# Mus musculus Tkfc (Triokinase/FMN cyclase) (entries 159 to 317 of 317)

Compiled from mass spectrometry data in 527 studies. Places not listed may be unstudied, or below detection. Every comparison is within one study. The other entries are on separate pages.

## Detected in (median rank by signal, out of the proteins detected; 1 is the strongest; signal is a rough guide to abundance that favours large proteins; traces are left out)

blood basophils | #2400 of 3700 (1 study)
γδT17 cells | #3100 of 6100 (1 study)
stomach | #3500 of 7700 (3 studies, 3300 to 3500)
heart | #2700 of 4700 (12 studies, middle half 1900 to 2900)
bone marrow | #3500 of 7600 (2 studies, 2900 to 4000)
BV-2 cells | #3600 of 8100 (1 study)
mIMCD-3 cells | #2800 of 5100 (2 studies, 2500 to 3200)
colon epithelial cells | #3000 of 5800 (4 studies, 2400 to 3700)
lung adenocarcinoma cells | #3000 of 5500 (1 study)
activated CD4+ T cells | #2700 of 4600 (2 studies, 2200 to 3300)
neuroblastoma tumor | #3700 of 8200 (2 studies, 3200 to 4100)
mesangial cells | #2400 of 3500 (1 study)
muscle | #2400 of 3500 (1 study)
pancreatic cancer organoids | #2900 of 5100 (1 study)
glomerular endothelial cells | #2600 of 4000 (1 study)
hematopoietic progenitor cells | #3300 of 6600 (1 study)
ML-1 cells | #3400 of 7000 (1 study)
thoracic aorta | #3700 of 7900 (1 study)
microglia | #3500 of 7000 (5 studies, 3000 to 5100)
Ba/F3 cells | #2600 of 3900 (2 studies, 2000 to 3200)
cerebellum | #3400 of 6500 (4 studies, 3300 to 3600)
cortical cultures | #2700 of 4200 (1 study)
forebrain | #3700 of 7600 (1 study)
Th17 cells | #3300 of 6000 (1 study)
cortical cultures (Mus musculus with Human alphaherpesvirus 1) | #2700 of 4100 (1 study)
lung | #3500 of 6500 (10 studies, middle half 3300 to 3800)
peritoneal mast cells | #3000 of 4700 (1 study)
Neuro-2a cells | #3700 of 7200 (2 studies, 3500 to 3900)
bone marrow-derived macrophages | #3500 of 6300 (5 studies, 2200 to 4300)
gastruloids | #3100 of 5000 (1 study)
CD4+ T cells | #3600 of 6600 (6 studies, 2500 to 3900)
dorsal root ganglion | #4200 of 8800 (2 studies)
macrophages | #3300 of 5500 (2 studies)
cardiac outflow tract | #3500 of 6200 (1 study)
hypothalamus | #3700 of 6700 (4 studies, 2900 to 4200)
splenic red pulp macrophages | #3700 of 6400 (1 study)
gonadal white adipocytes | #4000 of 7600 (1 study)
intestinal epithelial cells | #3900 of 7300 (1 study)
brain endothelial cells | #3900 of 7200 (1 study)
colon (Mus musculus with Citrobacter rodentium) | #3200 of 4700 (1 study)
head | #3700 of 5800 (1 study)
embryo | #3500 of 5400 (2 studies, 3300 to 3800)
RAW264.7 cells | #3800 of 6200 (1 study)
B16 cells | #3700 of 5600 (1 study)
colon | #4600 of 8200 (4 studies, 2500 to 4800)
ovary | #4200 of 6900 (2 studies, 3400 to 5000)
forearm bone | #4100 of 6400 (1 study)
preosteoclasts | #3900 of 5600 (1 study)
peritoneal macrophages | #4300 of 6800 (1 study)
paw skin | #4500 of 6900 (2 studies, 4000 to 4900)

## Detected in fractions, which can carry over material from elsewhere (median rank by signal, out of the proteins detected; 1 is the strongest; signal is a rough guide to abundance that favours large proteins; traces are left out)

intestinal organoids, mitochondria | #7 of 2700 (1 study)
liver, extracellular vesicles | #39 of 1400 (1 study)
liver, cytoplasm | #100 of 6600 (1 study)
liver, membranes | #76 of 3500 (1 study)
liver, post-nuclear supernatant | #95 of 3800 (1 study)
hepatocytes, culture medium | #77 of 1400 (1 study)
liver, extracellular matrix | #150 of 2800 (1 study)
liver, nuclear extract | #240 of 6500 (1 study)
primary hepatocytes, culture medium | #200 of 2900 (1 study)
kidney, extracted fraction | #260 of 2300 (1 study)
kidney, nuclear extract | #460 of 7200 (1 study)
testis, 80S ribosomes | #210 of 1400 (1 study)
liver, mitochondria | #320 of 1900 (2 studies, 130 to 500)
primary hepatocytes, insoluble fraction | #350 of 2200 (1 study)
liver, nucleus | #760 of 2800 (1 study)
cortical neuron neurites, neurites | #1300 of 4500 (1 study)
bone marrow, cytoplasm | #1900 of 7300 (1 study)
embryonic stem cells, chromatin | #2300 of 7900 (1 study)
hippocampus, cytosol | #2300 of 7800 (1 study)

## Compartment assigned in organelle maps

cytosol | E14TG2a cells
cytoplasm | liver

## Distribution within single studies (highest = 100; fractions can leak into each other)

podocytes 100, mesangial cells 9, glomerular endothelial cells 6
liver 100, kidney 67, skeletal muscle 57, lung 44, down to telencephalon 38
liver 100, kidney 37, brain 6
intestinal villus 100, intestinal smooth muscle 5, intestinal crypt (Paneth cell-enriched) 3
kidney 100, thymus 2, spleen 1
liver 100, kidney 60, brain 11
liver 100, kidney 60, small intestine 14, gonadal adipose tissue 5, down to stomach 3
fractions of neural stem cells: cytosol 100, whole 49, nucleus 4
fractions of 4T1 cells: large extracellular vesicles 100, 2800 g pellet 67, small extracellular vesicles 50, blebbisomes 33, down to motile vesicles 13

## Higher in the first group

mouse EPP2 pancreatic cancer cells with doxycycline-induced Cas9; 50 nM rapamycin (40 h) vs DMSO in control cells: 1.6-fold (n=5)
mouse EPP2 pancreatic cancer cells with doxycycline-induced Cas9; 50 nM rapamycin (40 h) vs DMSO in Ctu1 knockout cells: 1.6-fold (n=5)
mouse EPP2 pancreatic cancer cells with doxycycline-induced Cas9; 50 nM rapamycin (40 h) vs DMSO in Elp3 knockout cells: 1.5-fold (n=5)
hippocampus of mice; Nrf2 knockout vs wild type: 1.8-fold (n=6)
hippocampus of 10-week-old male mice; CMTR1 conditional knockout (Emx1-Cre) vs wild type: 1.6-fold (n=4)
mini-gut organoids grown from mouse Lgr5+ intestinal stem cells in Matrigel; differentiated enterocyte-like state (Wnt inhibition with IWP-2) vs crypt-like state (Wnt stimulation with CHIR99021): 13-fold (n=3)
culture medium of mini-gut organoids grown from mouse Lgr5+ intestinal stem cells; differentiated enterocyte-like state (Wnt inhibition with IWP-2) vs crypt-like state (Wnt stimulation with CHIR99021): 9.1-fold (n=2)
mini-gut organoids grown in Matrigel from mouse Lgr5+ intestinal stem cells; differentiated (Wnt inhibition, IWP-2) vs crypt-like (Wnt stimulation, CHIR99021): 13-fold (n=3)
kidney of C57BL/6J mice; 4 weeks vs 1 week of age: 1.9-fold (n=10)
kidney of wild-type mice; potassium-deficient diet vs normal diet: 2.3-fold (n=3)
cytoplasmic fraction of livers from 3-month-old C57BL/6 mice; hepatocyte-specific Atg7 knockout vs control: 1.5-fold
tumor interstitial fluid from lungs of adult mice; R3327-5'A cell injection (lung metastases) vs PBS injection: 9.6-fold (n=5)
oocytes isolated from mouse ovaries; postnatal day 21 vs day 15: 1.7-fold (n=6)
prostate tissue of mice; hormone pellet (8 weeks) vs untreated: 4.4-fold (n=7)
small intestinal crypts of young mice; dietary restriction vs ad libitum feeding: 1.6-fold (n=4)
sorted male germ cells from mouse testis; early pachytene vs zygotene spermatocytes: 2.4-fold (n=3)
sorted male germ cells from mouse testis; early diplotene vs late pachytene spermatocytes: 1.6-fold (n=3)

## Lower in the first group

primary B cells from mouse lymph nodes; activated vs naive: 1.7-fold (n=3)
primary CD4+ T cells from mice transduced with an empty vector; CD3/CD28 activation for 48 h vs non-stimulated, empty vector: 1.6-fold (n=4)
EpCAM+ colonic epithelial cells sorted from distal colon of C57BL/6 mice; wild-type C. rodentium-attached cells (6 dpi) vs uninfected: 3.1-fold (n=3)
EpCAM+ colonic epithelial cells sorted from distal colon of C57BL/6 mice; CRM12 C. rodentium-attached cells (6 dpi) vs uninfected: 2.8-fold (n=3)
mouse embryonic fibroblasts and early iPSC colonies during reprogramming with Yamanaka factors; CYLD-deficient vs wild-type, day 3 of reprogramming: quantified only in WT day 3 (n=3)
mouse embryonic fibroblasts and early iPSC colonies during reprogramming with Yamanaka factors; CYLD-deficient vs wild-type, day 4 of reprogramming: quantified only in WT day 4 (n=3)
mouse embryonic stem cells (E14TG2a) differentiated towards epiblast-like cells; 72 h of epiblast-like cell induction vs untreated: 1.6-fold (n=4)
mouse E14Tg2a embryonic stem cells; epiblast-like stem cells (72 h) vs 2iL ground state: 1.5-fold (n=3)
epididymal visceral white adipose tissue of mice; 4 weeks high-fat diet then 4 weeks chow vs 8 weeks regular chow: quantified only in chow 8 wk (n=5)
mouse embryonic stem cell-derived gastruloids; 48 h vs 0 h: 1.8-fold (n=3)
mouse embryonic stem cell-derived gastruloids; 72 h vs 0 h: 1.7-fold (n=3)
mouse embryonic stem cell-derived gastruloids; 96 h vs 0 h: 1.5-fold (n=3)
immortalized mouse macrophages with CRISPR MARCKS knockout; LPS (24 h) vs untreated, in MARCKS knockout cells: 3.1-fold (n=3)
inguinal white adipose tissue of adult male C57BL/6J mice; high-fat diet-induced obesity vs chow-fed control: 1.8-fold (n=5)
intestinal epithelial cells isolated from the colon of mice; wild-type Citrobacter rodentium infection vs uninfected: 1.9-fold (n=2)
kidney lysosomal fractions of mice; AEP knockout vs wild type: 1.7-fold (n=3)
kidney of adult mice; unilateral ureteral obstruction vs sham operation: 4.1-fold (n=5)
extracted fraction of kidneys from mice; Pkd1nl/nl vs wild type: 2.4-fold (n=4)
liver of mice; CDAHFD vs regular chow: 1.6-fold (n=6)
liver of LAP-tTA/tetO-MYC mice; MYC-driven hepatocellular carcinoma (MYC on) vs normal liver (MYC off): 3.6-fold (n=9)
liver tissue of adult male C57BL/6N mice on a high-fat diet; IMT vs vehicle, both on a high-fat diet: 1.6-fold (n=3)
livers of adult female mice after 24 h fasting; hepatocyte Tsc1 knockout vs wild type: 1.3-fold (n=4)
livers of adult female mice after 24 h fasting; hepatocyte Tsc1 knockout with RagA GTP vs wild type: 2.3-fold (n=4)
liver of mice; liver-specific Lonp1 knockout vs wild type: 2.9-fold (n=3)
liver of mice; long-acting glucagon analogue vs vehicle, chow diet: 1.9-fold (n=4)
mouse embryonic fibroblast (MEF) cells; osmotic stress (sucrose 450 mosm/L, 24 h) vs control medium, both mock transfected: 1.6-fold (n=5)
oocyte-like cells (mini-oocytes) induced in culture from mouse embryonic stem cells vs fully grown oocytes collected from ovaries of mice; 4F mini-oocytes (day 21) vs in vivo fully grown oocytes: 1.7-fold (n=3)
neural stem cells differentiated in culture from mouse E14 embryonic stem cells; Mettl9 knockout vs wild type: 1.5-fold (n=3)
mouse NIH-3T3 fibroblasts; valinomycin vs vehicle: 1.9-fold (n=3)
oocytes isolated from mouse ovaries; postnatal day 5 vs day 2: 2.5-fold (n=6)
right ventricle of mice; Pkp2 conditional knockout vs control: 1.3-fold (n=5)
murine T cells; hypoxia vs normoxia, wild type: 1.8-fold (n=4)
testis of 11-month-old male mice; human aromatase overexpression (AROM+) vs wild type: 2.5-fold (n=3)
testis of six-week-old male C57 mice; NHWD870 (4 mg/kg, 3 weeks) vs untreated: 1.5-fold (n=3)

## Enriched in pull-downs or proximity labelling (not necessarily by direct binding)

pull-downs from nucleoplasmic fractions of livers of wild-type mice vs pull-downs from pooled nucleoplasmic and nucleolar fractions of livers of wild-type mice; BMAL1 pull-down vs IgG, nucleoplasmic fraction at ZT8: 2.4-fold (n=4)
streptavidin pull-downs from mouse N2a cells stably expressing myc-APEX2-CCNF; APEX2-CCNF biotinylation with biotin-phenol vs without biotin-phenol: quantified only in with biotin-phenol (n=3)

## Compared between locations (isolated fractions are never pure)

extracellular vesicles from mouse 4T1 breast cancer cells; MoVes vs small EVs: 3.4-fold lower (n=3)
extracellular vesicles from mouse 4T1 breast cancer cells; MoVes vs large EVs: 8.8-fold lower (n=3)
Mus musculus; abscess interface vs cortex, 10 days post infection: 22-fold lower (n=2)
Mus musculus; isolated brain endothelial cells vs full brain tissue: 4.8-fold lower (n=4)
Mus musculus; GFP-positive interneurons vs GFP-negative cells, both sham: 4.8-fold lower (n=6)
Mus musculus; dorsal spinal cord vs dorsal root ganglia: 1.6-fold higher (n=6)
FACS-sorted cells from mouse embryonic stem cell-derived gastruloids; BFP-positive vs reporter-negative cells: 1.6-fold lower (n=3)
laser-capture microdissected regions of mouse small intestine; crypt region (Paneth cell-enriched) vs villi: 31-fold lower (n=3)
Mus musculus; villi vs crypts, both pair-fed: 3.9-fold higher (n=7)
Mus musculus; kidney vs brain: 5.7-fold higher (n=2)
Mus musculus; kidney vs brain: 5.2-fold higher (n=2)
Mus musculus nuclear extract; kidney vs liver, ZT4: 1.8-fold lower (n=3)
Mus musculus; abscess vs cortex, 4 days post infection: 4.8-fold lower (n=3)
Mus musculus; abscess vs cortex, 10 days post infection: 16-fold lower (n=2)
Mus musculus; Lgr5-high cells vs Lgr5-low cells: 2.4-fold lower (n=12)
hepatocytes sorted by CD73 and E-cadherin from mouse liver; lobule layer 8 vs lobule layer 1: 3-fold higher (n=5)
Mus musculus; liver vs kidney: 1.4-fold higher (n=4)
Mus musculus; liver vs brain: 16-fold higher (n=2)
Mus musculus; liver vs brain: 8.6-fold higher (n=2)
Mus musculus membranes; lung vs liver: quantified only in Liver untreated (n=3)
Mus musculus nuclear extract; lung vs liver, ZT7: 48-fold lower (n=3)
Mus musculus nuclear extract; lung vs liver, ZT10: 140-fold lower (n=3)
mouse neural stem cells; nucleus vs whole cell input: 11-fold lower (n=4)
mouse neural stem cells; nucleus vs cytosol: 24-fold lower (n=4)
Mus musculus; pDC vs cDC2: 3.9-fold lower (n=4)
Mus musculus; podocytes vs endothelial cells: 16-fold higher (n=5)